**(thale cress) hypothetical protein (At3g22850), Arabidopsis thaliana [AT3G22850]**

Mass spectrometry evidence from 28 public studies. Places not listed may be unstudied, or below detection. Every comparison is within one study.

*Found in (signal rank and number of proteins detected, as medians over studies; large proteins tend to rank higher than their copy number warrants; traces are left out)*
cell suspension culture: no. 330 of 4800 (1 study)
cultured cells: no. 800 of 3500 (3 studies, 580 to 1100)
mature pollen: no. 880 of 3700 (1 study)
root: no. 1100 of 5700 (6 studies, 110 to 1500)
shoot: no. 1300 of 6000 (3 studies, 520 to 3700)
whole plant: no. 1200 of 4900 (3 studies, 1200 to 4200)
seedling: no. 2300 of 5000 (11 studies, middle half 1700 to 2800)

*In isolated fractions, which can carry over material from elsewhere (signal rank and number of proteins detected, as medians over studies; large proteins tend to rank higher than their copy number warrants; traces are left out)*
cell suspension culture, soluble fraction: no. 770 of 6000 (1 study)

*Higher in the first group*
pNHP2 line vs wild type, in leaves of 28-day-old Arabidopsis thaliana plants: 1.6x (n=3)
gnat7 knockout vs wild type, in rosette leaves of 7-week-old Arabidopsis thaliana Col-0 plants grown in short days: 1.5x (n=4)
96 h white light vs 0 h (etiolated), in whole seedlings of Arabidopsis thaliana Col-0 grown 3 days in the dark: 2x (n=3)
150 mM NaCl for 2 days vs untreated, in Col-0, in seedlings of Arabidopsis thaliana Col-0: 2x (n=3)
lincomycin vs untreated, in Col-0, in 6-day-old Arabidopsis thaliana Col-0 seedlings: 2.3x (n=3)

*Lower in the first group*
phosphate vs phosphate-starved, in Arabidopsis thaliana suspension cell cultures: 2.4x (n=4)
phosphite vs phosphate-starved, in Arabidopsis thaliana suspension cell cultures: 2.2x (n=4)
48 h phosphate resupply vs continued phosphate starvation, in shoots of Arabidopsis thaliana seedlings: 2.3x (n=4)
carbon starvation vs control with carbon, in Arabidopsis thaliana Col-0 plants: 1.7x (n=4)

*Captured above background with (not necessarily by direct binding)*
GFP-FREE1 pull-down vs GFP alone, in anti-GFP pull-downs from Arabidopsis thaliana seedlings: quantified only in GFP-FREE1 (n=3)